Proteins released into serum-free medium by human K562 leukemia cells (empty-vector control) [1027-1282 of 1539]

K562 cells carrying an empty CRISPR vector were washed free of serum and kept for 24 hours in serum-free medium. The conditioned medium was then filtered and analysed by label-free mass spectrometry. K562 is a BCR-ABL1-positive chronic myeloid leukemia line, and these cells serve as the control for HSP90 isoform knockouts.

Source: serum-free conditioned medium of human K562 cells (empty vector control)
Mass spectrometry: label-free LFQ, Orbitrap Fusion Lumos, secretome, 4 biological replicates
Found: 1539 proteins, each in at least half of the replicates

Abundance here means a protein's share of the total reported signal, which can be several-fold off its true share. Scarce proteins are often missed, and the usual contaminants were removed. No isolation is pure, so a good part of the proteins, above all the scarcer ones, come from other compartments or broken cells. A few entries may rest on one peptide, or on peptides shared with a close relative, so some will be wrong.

EML2 (Echinoderm microtubule-associated protein-like 2): 66 ppm, usual location: cytoplasm and cytoskeleton; CHID1 (Chitinase domain-containing protein 1): 66 ppm, usual location: secreted and lysosome; GMPS (GMP synthase [glutamine-hydrolyzing]): 66 ppm, usual location: cytoplasm and cytosol; IPO9 (Importin-9): 66 ppm, usual location: cytoplasm and nucleus; ALDH2 (Aldehyde dehydrogenase, mitochondrial): 65 ppm, usual location: mitochondrion; MTHFD1 (C-1-tetrahydrofolate synthase, cytoplasmic): 65 ppm, usual location: cytoplasm; CRYZL1 (Quinone oxidoreductase-like protein 1): 65 ppm, usual location: early endosome; AXL (Tyrosine-protein kinase receptor UFO): 65 ppm, usual location: cell membrane; SMARCC1 (SWI/SNF complex subunit SMARCC1): 65 ppm, usual location: nucleus and cytoplasm; CIAO1 (Probable cytosolic iron-sulfur protein assembly protein CIAO1): 65 ppm, usual location: cytoplasm; SNRNP200 (U5 small nuclear ribonucleoprotein 200 kDa helicase): 65 ppm, usual location: nucleus; EPB41L3 (Band 4.1-like protein 3): 65 ppm, usual location: cytoplasm and cytoskeleton; PICALM (Phosphatidylinositol-binding clathrin assembly protein): 65 ppm, usual location: cell membrane and membrane; NIPSNAP3A/NIPSNAP3B (Protein NipSnap homolog 3A): 65 ppm, usual location: cytoplasm and cytosol; CANT1 (Soluble calcium-activated nucleotidase 1): 64 ppm, usual location: endoplasmic reticulum and Golgi; CLIC2 (Chloride intracellular channel protein 2): 64 ppm, usual location: cytoplasm and membrane; PDXK (Pyridoxal kinase): 64 ppm, usual location: cytoplasm and cytosol; PREP (Prolyl endopeptidase): 64 ppm, usual location: cytoplasm; GALNS (N-acetylgalactosamine-6-sulfatase): 64 ppm, usual location: lysosome; NLN (Neurolysin, mitochondrial): 64 ppm, usual location: mitochondrion and cytoplasm; DDX6 (Probable ATP-dependent RNA helicase DDX6): 64 ppm, usual location: cytoplasm and p-body; HSPA4L (Heat shock 70 kDa protein 4L): 63 ppm, usual location: cytoplasm and nucleus; RAD23A (UV excision repair protein RAD23 homolog A): 63 ppm, usual location: nucleus; GRHPR (Glyoxylate reductase/hydroxypyruvate reductase): 63 ppm; SUPT5H (Transcription elongation factor SPT5): 63 ppm, usual location: nucleus.
PPP1R14A (Protein phosphatase 1 regulatory subunit 14A): 63 ppm, seen in 3 of 4, usual location: cytoplasm; MAN1B1 (Endoplasmic reticulum mannosyl-oligosaccharide 1,2-alpha-mannosidase): 63 ppm, usual location: endoplasmic reticulum; ABCE1 (ATP-binding cassette sub-family E member 1): 62 ppm, usual location: cytoplasm and mitochondrion; CARHSP1 (Calcium-regulated heat-stable protein 1): 62 ppm, usual location: cytoplasm and p-body; CCDC124 (Coiled-coil domain-containing protein 124): 62 ppm, usual location: cytoplasm and cytoskeleton; CAPN1 (Calpain-1 catalytic subunit): 62 ppm, usual location: cytoplasm and cell membrane; VASP (Vasodilator-stimulated phosphoprotein): 62 ppm, usual location: cytoplasm and cytoskeleton; ARG2 (Arginase-2, mitochondrial): 61 ppm, usual location: mitochondrion; MCM4 (DNA replication licensing factor MCM4): 61 ppm, usual location: nucleus and chromosome; EIF3H (Eukaryotic translation initiation factor 3 subunit H): 61 ppm, usual location: cytoplasm; CDK2/CDK3/CDK1 (Cyclin-dependent kinase 2): 61 ppm, usual location: cytoplasm and cytoskeleton; TIPRL (TIP41-like protein): 61 ppm, usual location: cytoplasm; TIAL1 (Nucleolysin TIAR): 61 ppm, usual location: nucleus and cytoplasm; CSTF1 (Cleavage stimulation factor subunit 1): 61 ppm, usual location: nucleus; TOP2A (DNA topoisomerase 2-alpha): 60 ppm, usual location: cytoplasm and nucleus; APIP (Methylthioribulose-1-phosphate dehydratase): 60 ppm, usual location: cytoplasm; DCTN2 (Dynactin subunit 2): 60 ppm, usual location: cytoplasm and cytoskeleton; RPS14 (Small ribosomal subunit protein uS11): 60 ppm, usual location: cytoplasm and nucleus; HAT1 (Histone acetyltransferase type B catalytic subunit): 59 ppm, usual location: nucleus and mitochondrion; EXOSC9 (Exosome complex component RRP45): 59 ppm, usual location: cytoplasm and nucleus; HP1BP3 (Heterochromatin protein 1-binding protein 3): 59 ppm, seen in 3 of 4, usual location: nucleus and chromosome; PML (Protein PML): 59 ppm, usual location: nucleus and nucleoplasm; TCERG1 (Transcription elongation regulator 1): 59 ppm, usual location: nucleus; RPS9 (Small ribosomal subunit protein uS4): 59 ppm, usual location: cytoplasm and nucleus; SEPTIN5 (Septin-5): 59 ppm, usual location: cytoplasm and cytoskeleton.
UBE2E1 (Ubiquitin-conjugating enzyme E2 E1): 59 ppm, usual location: nucleus; NAA10/NAA11 (N-alpha-acetyltransferase 10): 59 ppm, usual location: cytoplasm and nucleus; RPL13A/RPL13AP3 (Large ribosomal subunit protein uL13): 58 ppm, seen in 3 of 4, usual location: cytoplasm; FURIN (Furin): 58 ppm, usual location: Golgi and cell membrane; MGAT2 (Alpha-1,6-mannosyl-glycoprotein 2-beta-N-acetylglucosaminyltransferase): 58 ppm, usual location: Golgi; RPA1 (Replication protein A 70 kDa DNA-binding subunit): 58 ppm, usual location: nucleus and pml body; COLGALT1 (Procollagen galactosyltransferase 1): 58 ppm, usual location: endoplasmic reticulum; DDX23 (Probable ATP-dependent RNA helicase DDX23): 58 ppm, usual location: nucleus and chromosome; NAA50 (N-alpha-acetyltransferase 50): 58 ppm, usual location: cytoplasm and nucleus; PLPBP (Pyridoxal phosphate homeostasis protein): 58 ppm; AZGP1 (Zinc-alpha-2-glycoprotein): 58 ppm, seen in 3 of 4, usual location: secreted; NPM3 (Nucleoplasmin-3): 57 ppm, seen in 3 of 4, usual location: nucleus and nucleolus; PDLIM1 (PDZ and LIM domain protein 1): 57 ppm, usual location: cytoplasm and cytoskeleton; AGO2/AGO3/AGO4 (Protein argonaute-2): 57 ppm, usual location: cytoplasm and p-body; ACTG1 (Actin, cytoplasmic 2): 57 ppm, usual location: cytoplasm and cytoskeleton; GYG1 (Glycogenin-1): 57 ppm, usual location: cytoplasm and nucleus; RPS13 (Small ribosomal subunit protein uS15): 57 ppm, usual location: cytoplasm and nucleus; LARS1 (Leucine--tRNA ligase, cytoplasmic): 57 ppm, usual location: cytoplasm; AGL (Glycogen debranching enzyme): 57 ppm, usual location: cytoplasm; GOLIM4 (Golgi integral membrane protein 4): 57 ppm, usual location: Golgi and endosome membrane; RHOA (Transforming protein RhoA): 57 ppm, seen in 3 of 4, usual location: cell membrane and cytoplasm; PRKAR2A (cAMP-dependent protein kinase type II-alpha regulatory subunit): 57 ppm, usual location: cytoplasm and cell membrane; IDS (Iduronate 2-sulfatase): 57 ppm, usual location: lysosome; ALDH16A1 (Aldehyde dehydrogenase family 16 member A1): 57 ppm; ADK (Adenosine kinase): 57 ppm, usual location: nucleus and cytoplasm.
DNAJB1 (DnaJ homolog subfamily B member 1): 56 ppm, usual location: cytoplasm and nucleus; U2SURP (U2 snRNP-associated SURP motif-containing protein): 56 ppm, usual location: nucleus; ZBTB8OS (Protein archease): 56 ppm; DBNL (Drebrin-like protein): 56 ppm, usual location: cytoplasm and cytoskeleton; ERAP1 (Endoplasmic reticulum aminopeptidase 1): 56 ppm, usual location: endoplasmic reticulum; HEMGN (Hemogen): 55 ppm, usual location: nucleus; RAB14 (Ras-related protein Rab-14): 55 ppm, usual location: recycling endosome and early endosome membrane; RBM25 (RNA-binding protein 25): 55 ppm, usual location: nucleus and cytoplasm; EIF4H (Eukaryotic translation initiation factor 4H): 55 ppm, usual location: cytoplasm and perinuclear region; STX7 (Syntaxin-7): 55 ppm, usual location: early endosome membrane; ATP6V1D (V-type proton ATPase subunit D): 55 ppm, usual location: membrane and cytoplasmic vesicle; RPS17 (Small ribosomal subunit protein eS17): 54 ppm, usual location: cytoplasm and nucleus; MBTPS1 (Membrane-bound transcription factor site-1 protease): 54 ppm, usual location: endoplasmic reticulum and Golgi; EXOSC8 (Exosome complex component RRP43): 54 ppm, usual location: cytoplasm and nucleus; WDR43 (WD repeat-containing protein 43): 54 ppm, usual location: nucleus and nucleolus; MRI1 (Methylthioribose-1-phosphate isomerase): 54 ppm, usual location: nucleus and cytoplasm; AP2M1 (AP-2 complex subunit mu): 54 ppm, usual location: cell membrane and membrane; VTA1 (Vacuolar protein sorting-associated protein VTA1 homolog): 54 ppm, usual location: cytoplasm and endosome membrane; RPS4X/RPS4Y2/RPS4Y1 (Small ribosomal subunit protein eS4, X isoform): 54 ppm, seen in 2 of 4, usual location: cytoplasm and nucleus; RANBP3 (Ran-binding protein 3): 53 ppm, usual location: cytoplasm and nucleus; UPF1 (Regulator of nonsense transcripts 1): 53 ppm, usual location: cytoplasm and p-body; BTF3 (Transcription factor BTF3): 53 ppm, seen in 3 of 4, usual location: cytoplasm and nucleus; NUP214 (Nuclear pore complex protein Nup214): 53 ppm, usual location: nucleus and nuclear pore complex; CKAP5 (Cytoskeleton-associated protein 5): 53 ppm, usual location: cytoplasm and cytoskeleton; STX12 (Syntaxin-12): 53 ppm, seen in 3 of 4, usual location: endosome membrane and Golgi.
XPO7 (Exportin-7): 53 ppm, usual location: cytoplasm and nucleus; PLD3 (5'-3' exonuclease PLD3): 53 ppm, usual location: endoplasmic reticulum and lysosome; SCFD1 (Sec1 family domain-containing protein 1): 52 ppm, usual location: cytoplasm and endoplasmic reticulum; EXOSC6 (Exosome complex component MTR3): 52 ppm, usual location: cytoplasm and nucleus; VPS29 (Vacuolar protein sorting-associated protein 29): 52 ppm, seen in 2 of 4, usual location: cytoplasm and membrane; NAE1 (NEDD8-activating enzyme E1 regulatory subunit): 52 ppm, usual location: cell membrane; TBL1XR1/TBL1X/TBL1Y (F-box-like/WD repeat-containing protein TBL1XR1): 52 ppm, usual location: nucleus; QSOX2 (Sulfhydryl oxidase 2): 52 ppm, usual location: membrane and secreted; TNPO3 (Transportin-3): 52 ppm, usual location: nucleus and cytoplasm; ACTL6A (Actin-like protein 6A): 52 ppm, usual location: nucleus; HNRNPUL2 (Heterogeneous nuclear ribonucleoprotein U-like protein 2): 51 ppm, usual location: nucleus; RSU1 (Ras suppressor protein 1): 51 ppm; USP5 (Ubiquitin carboxyl-terminal hydrolase 5): 51 ppm, usual location: cytoplasm and stress granule; MAN2A1 (Alpha-mannosidase 2): 51 ppm, usual location: Golgi; PSPC1 (Paraspeckle component 1): 50 ppm, usual location: nucleus and nucleolus; GLG1 (Golgi apparatus protein 1): 50 ppm, usual location: Golgi and cytoplasm; CAVIN1 (Caveolae-associated protein 1): 50 ppm, usual location: membrane and caveola; DDX17 (Probable ATP-dependent RNA helicase DDX17): 50 ppm, usual location: nucleus and nucleolus; SEC24C (Protein transport protein Sec24C): 50 ppm, usual location: cytoplasmic vesicle and copii-coated vesicle membrane; SEPTIN8 (Septin-8): 50 ppm, usual location: cytoplasm and cytoskeleton; GRWD1 (Glutamate-rich WD repeat-containing protein 1): 50 ppm, usual location: nucleus and nucleolus; BCL2L13 (Bcl-2-like protein 13): 50 ppm, usual location: mitochondrion and nucleus; POFUT1 (GDP-fucose protein O-fucosyltransferase 1): 50 ppm, usual location: endoplasmic reticulum; S100A8 (Protein S100-A8): 50 ppm, seen in 2 of 4, usual location: secreted and cytoplasm; EIF2B2 (Translation initiation factor eIF2B subunit beta): 50 ppm, usual location: cytoplasm and cytosol.
ME2 (NAD-dependent malic enzyme, mitochondrial): 50 ppm, usual location: mitochondrion; COMT (Catechol O-methyltransferase): 50 ppm, usual location: cytoplasm and cell membrane; TRIM25 (E3 ubiquitin/ISG15 ligase TRIM25): 50 ppm, usual location: cytoplasm and stress granule; EHD1 (EH domain-containing protein 1): 49 ppm, usual location: recycling endosome membrane and early endosome membrane; SNRNP70 (U1 small nuclear ribonucleoprotein 70 kDa): 49 ppm, seen in 3 of 4, usual location: nucleus and nucleoplasm; RPS15A (Small ribosomal subunit protein uS8): 49 ppm, usual location: cytoplasm and nucleus; PTPRS (Receptor-type tyrosine-protein phosphatase S): 49 ppm, usual location: cell membrane and cell projection; MFAP1 (Microfibrillar-associated protein 1): 49 ppm, seen in 3 of 4, usual location: nucleus; PGAM5 (Serine/threonine-protein phosphatase PGAM5, mitochondrial): 49 ppm, seen in 3 of 4, usual location: mitochondrion; IDE (Insulin-degrading enzyme): 49 ppm, usual location: cytoplasm and cytosol; HDDC2 (5'-deoxynucleotidase HDDC2): 49 ppm; DRG1 (Developmentally-regulated GTP-binding protein 1): 48 ppm, usual location: nucleus and cytoplasm; ME1 (NADP-dependent malic enzyme): 48 ppm, usual location: cytoplasm; QARS1 (Glutamine--tRNA ligase): 48 ppm, usual location: cytoplasm and cytosol; HRC (Sarcoplasmic reticulum histidine-rich calcium-binding protein): 48 ppm, seen in 3 of 4, usual location: sarcoplasmic reticulum lumen; ADRM1 (Proteasomal ubiquitin receptor ADRM1): 48 ppm, seen in 3 of 4, usual location: cytoplasm and nucleus; UBAP2L (Ubiquitin-associated protein 2-like): 47 ppm, seen in 3 of 4, usual location: nucleus and chromosome; CFD (Complement factor D): 47 ppm, usual location: secreted; NHERF1 (Na(+)/H(+) exchange regulatory cofactor NHE-RF1): 47 ppm, usual location: cytoplasm and apical cell membrane; SAFB2 (Scaffold attachment factor B2): 47 ppm, seen in 3 of 4, usual location: cytoplasm and nucleus; CBR1 (Carbonyl reductase [NADPH] 1): 46 ppm, usual location: cytoplasm; CDC5L (Cell division cycle 5-like protein): 46 ppm, usual location: nucleus and cytoplasm; CBFB (Core-binding factor subunit beta): 46 ppm, seen in 3 of 4, usual location: nucleus; ANXA11 (Annexin A11): 46 ppm, usual location: cytoplasm and melanosome; SF1 (Splicing factor 1): 46 ppm, usual location: nucleus.
MGAT1 (Alpha-1,3-mannosyl-glycoprotein 2-beta-N-acetylglucosaminyltransferase): 46 ppm, usual location: Golgi and cytoplasm; PFDN5 (Prefoldin subunit 5): 46 ppm, usual location: nucleus and cytoplasm; DIAPH1 (Protein diaphanous homolog 1): 46 ppm, usual location: cell membrane and cell projection; G3BP2 (Ras GTPase-activating protein-binding protein 2): 46 ppm, usual location: cytoplasm and stress granule; PPA2 (Inorganic pyrophosphatase 2, mitochondrial): 46 ppm, usual location: mitochondrion; XPO5 (Exportin-5): 46 ppm, usual location: nucleus and cytoplasm; DNAAF10 (Dynein axonemal assembly factor 10): 45 ppm, usual location: dynein axonemal particle; RPS10/RPS10P5 (Small ribosomal subunit protein eS10): 45 ppm, seen in 2 of 4, usual location: cytoplasm and nucleus; HCFC1 (Host cell factor 1): 45 ppm, usual location: cytoplasm and nucleus; STAMBP (STAM-binding protein): 45 ppm, usual location: nucleus and membrane; S100A13 (Protein S100-A13): 45 ppm, usual location: cytoplasm and secreted; PPIE (Peptidyl-prolyl cis-trans isomerase E): 45 ppm, usual location: nucleus; CLCA1 (Calcium-activated chloride channel regulator 1): 45 ppm, usual location: secreted and extracellular space; ARPC5L (Actin-related protein 2/3 complex subunit 5-like protein): 44 ppm, usual location: cytoplasm and cytoskeleton; RTRAF (RNA transcription, translation and transport factor protein): 44 ppm, usual location: nucleus and cytoplasm; GINS4 (DNA replication complex GINS protein SLD5): 44 ppm, usual location: nucleus and chromosome; CRK (Adapter molecule crk): 44 ppm, usual location: cytoplasm and cell membrane; CIRBP (Cold-inducible RNA-binding protein): 44 ppm; DHPS (Deoxyhypusine synthase): 44 ppm, seen in 3 of 4; AAMP (Angio-associated migratory cell protein): 44 ppm, usual location: cell membrane and cytoplasm; TXN2 (Thioredoxin, mitochondrial): 44 ppm, usual location: mitochondrion; IFI35 (Interferon-induced 35 kDa protein): 44 ppm, usual location: cytoplasm and nucleus; EIF3D (Eukaryotic translation initiation factor 3 subunit D): 44 ppm, usual location: cytoplasm; TATDN1 (Deoxyribonuclease TATDN1): 44 ppm, usual location: nucleus; DERA (Deoxyribose-phosphate aldolase): 44 ppm, usual location: cytoplasm and cytoplasmic granule.
HEPH (Hephaestin): 44 ppm, usual location: basolateral cell membrane; HIBADH (3-hydroxyisobutyrate dehydrogenase, mitochondrial): 43 ppm, usual location: mitochondrion; NAPA (Alpha-soluble NSF attachment protein): 43 ppm, usual location: cell membrane; STXBP2 (Syntaxin-binding protein 2): 43 ppm; IGFBP2 (Insulin-like growth factor-binding protein 2): 43 ppm, usual location: secreted; ACE (Angiotensin-converting enzyme): 43 ppm, seen in 3 of 4, usual location: cell membrane and cytoplasm; HDHD2 (Haloacid dehalogenase-like hydrolase domain-containing protein 2): 43 ppm; ADI1 (Acireductone dioxygenase): 43 ppm, seen in 2 of 4, usual location: cytoplasm and nucleus; CTSA (Lysosomal protective protein): 43 ppm, usual location: lysosome; GCLM (Glutamate--cysteine ligase regulatory subunit): 43 ppm; PRRC2A (Protein PRRC2A): 42 ppm, usual location: cytoplasm and nucleus; ALDH1A2/ALDH1A3 (Retinal dehydrogenase 2): 42 ppm, usual location: cytoplasm; CPSF6 (Cleavage and polyadenylation specificity factor subunit 6): 42 ppm, usual location: nucleus and nucleoplasm; UFD1 (Ubiquitin recognition factor in ER-associated degradation protein 1): 42 ppm, seen in 3 of 4, usual location: nucleus and cytoplasm; LTBP1 (Latent-transforming growth factor beta-binding protein 1): 42 ppm, usual location: secreted and extracellular space; TERF2IP (Telomeric repeat-binding factor 2-interacting protein 1): 42 ppm, usual location: nucleus and cytoplasm; KYAT1 (Kynurenine--oxoglutarate transaminase 1): 42 ppm, usual location: cytoplasm and cytosol; SLTM (SAFB-like transcription modulator): 42 ppm, usual location: nucleus; NOP2 (28S rRNA (cytosine(4447)-C(5))-methyltransferase): 42 ppm, usual location: nucleus and nucleolus; PABPC4 (Polyadenylate-binding protein 4): 41 ppm, seen in 3 of 4, usual location: cytoplasm; CCDC9 (Coiled-coil domain containing 9): 41 ppm; RPS5 (Small ribosomal subunit protein uS7): 41 ppm, seen in 3 of 4, usual location: cytoplasm and nucleus; BCCIP (BRCA2 and CDKN1A-interacting protein): 41 ppm, seen in 3 of 4, usual location: nucleus and cytoplasm; ABRACL (Costars family protein ABRACL): 41 ppm; MAN2B2 (Epididymis-specific alpha-mannosidase): 41 ppm, usual location: secreted.
NAA25 (N-alpha-acetyltransferase 25, NatB auxiliary subunit): 41 ppm, usual location: cytoplasm; RRBP1 (Ribosome-binding protein 1): 41 ppm, usual location: endoplasmic reticulum; CAPN2 (Calpain-2 catalytic subunit): 41 ppm, usual location: cytoplasm and cell membrane; CUL2 (Cullin-2): 41 ppm, usual location: nucleus; SPTA1 (Spectrin alpha chain, erythrocytic 1): 41 ppm, usual location: cytoplasm and cytoskeleton; CAST (Calpastatin): 40 ppm; GALNT1 (Polypeptide N-acetylgalactosaminyltransferase 1): 40 ppm, seen in 3 of 4, usual location: Golgi and secreted; GBE1 (1,4-alpha-glucan-branching enzyme): 40 ppm, seen in 3 of 4; PDCD10 (Programmed cell death protein 10): 40 ppm, seen in 2 of 4, usual location: cytoplasm and Golgi; RTCB (RNA-splicing ligase RtcB homolog): 40 ppm, usual location: nucleus and cytoplasm; AP1S1 (AP-1 complex subunit sigma-1A): 40 ppm, seen in 3 of 4, usual location: Golgi and cytoplasmic vesicle membrane; ATXN10 (Ataxin-10): 40 ppm, usual location: cytoplasm and perinuclear region; OXSR1 (Serine/threonine-protein kinase OSR1): 39 ppm, usual location: cytoplasm; CRYM (Ketimine reductase mu-crystallin): 39 ppm, usual location: cytoplasm; POLR2G (DNA-directed RNA polymerase II subunit RPB7): 39 ppm, usual location: nucleus; ADGRG6 (Adhesion G-protein coupled receptor G6): 39 ppm, usual location: cell membrane; BUB3 (Mitotic checkpoint protein BUB3): 39 ppm, usual location: nucleus and chromosome; ANXA3 (Annexin A3): 39 ppm; PRKACA/PRKACB (cAMP-dependent protein kinase catalytic subunit alpha): 39 ppm, usual location: cytoplasm and cell membrane; CDC42 (Cell division control protein 42 homolog): 39 ppm, seen in 3 of 4, usual location: cell membrane and cytoplasm; EPS15 (Epidermal growth factor receptor substrate 15): 39 ppm, usual location: cytoplasm and cell membrane; ZPR1 (Zinc finger protein ZPR1): 39 ppm, usual location: nucleus and nucleolus; HSPBP1 (Hsp70-binding protein 1): 39 ppm; ITPA (Inosine triphosphate pyrophosphatase): 39 ppm, usual location: cytoplasm; LARP1 (La-related protein 1): 38 ppm, usual location: cytoplasm and cytoplasmic granule.
PAAF1 (Proteasomal ATPase-associated factor 1): 38 ppm; TRA2B (Transformer-2 protein homolog beta): 38 ppm, usual location: nucleus; SRRT (Serrate RNA effector molecule homolog): 38 ppm, usual location: nucleus and nucleoplasm; STAG2/STAG1 (Cohesin subunit SA-2): 38 ppm, usual location: nucleus and chromosome; ECHDC1 (Ethylmalonyl-CoA decarboxylase): 38 ppm, seen in 3 of 4, usual location: cytoplasm and cytosol; METAP2 (Methionine aminopeptidase 2): 38 ppm, seen in 3 of 4, usual location: cytoplasm; STX3 (Syntaxin-3): 37 ppm, usual location: apical cell membrane and nucleus; PRTG (Protogenin): 37 ppm, usual location: membrane; CWC27 (Spliceosome-associated protein CWC27 homolog): 37 ppm, usual location: nucleus; DNTTIP2 (Deoxynucleotidyltransferase terminal-interacting protein 2): 37 ppm, seen in 3 of 4, usual location: nucleus and nucleolus; NT5DC1 (5'-nucleotidase domain-containing protein 1): 37 ppm; CHMP2A (Charged multivesicular body protein 2a): 37 ppm, seen in 3 of 4, usual location: late endosome membrane and nucleus; NUP37 (Nucleoporin Nup37): 37 ppm, seen in 3 of 4, usual location: chromosome and centromere; NUP43 (Nucleoporin Nup43): 37 ppm, usual location: chromosome and centromere; PLOD2 (Procollagen-lysine,2-oxoglutarate 5-dioxygenase 2): 37 ppm, usual location: rough endoplasmic reticulum membrane; PYCR3 (Pyrroline-5-carboxylate reductase 3): 37 ppm, usual location: cytoplasm; ESYT1 (Extended synaptotagmin-1): 36 ppm, usual location: endoplasmic reticulum and cell membrane; MCM5 (DNA replication licensing factor MCM5): 36 ppm, usual location: nucleus and chromosome; TSG101 (Tumor susceptibility gene 101 protein): 36 ppm, seen in 3 of 4, usual location: cytoplasm and early endosome membrane; EIF3M (Eukaryotic translation initiation factor 3 subunit M): 36 ppm, usual location: cytoplasm; TUBA1C/TUBAL3 (Tubulin alpha-1C chain): 36 ppm, seen in 3 of 4, usual location: cytoplasm and cytoskeleton; KRR1 (KRR1 small subunit processome component homolog): 36 ppm, seen in 3 of 4, usual location: nucleus and nucleolus; SDSL (Serine dehydratase-like): 36 ppm, seen in 3 of 4; CAD (Multifunctional protein CAD): 35 ppm, usual location: cytoplasm and nucleus; PRPF8 (Pre-mRNA-processing-splicing factor 8): 35 ppm, usual location: nucleus.
FTSJ3 (pre-rRNA 2'-O-ribose RNA methyltransferase FTSJ3): 35 ppm, usual location: nucleus and nucleolus; RPL18 (Large ribosomal subunit protein eL18): 34 ppm, usual location: cytoplasm and cytosol; DPYSL2/CRMP1 (Dihydropyrimidinase-related protein 2): 34 ppm, usual location: cytoplasm and cytosol; YBX3 (Y-box-binding protein 3): 34 ppm, seen in 3 of 4, usual location: cytoplasm and nucleus; MPHOSPH10 (U3 small nucleolar ribonucleoprotein protein MPP10): 34 ppm, usual location: nucleus and nucleolus; TMOD3 (Tropomodulin-3): 34 ppm, usual location: cytoplasm and cytoskeleton.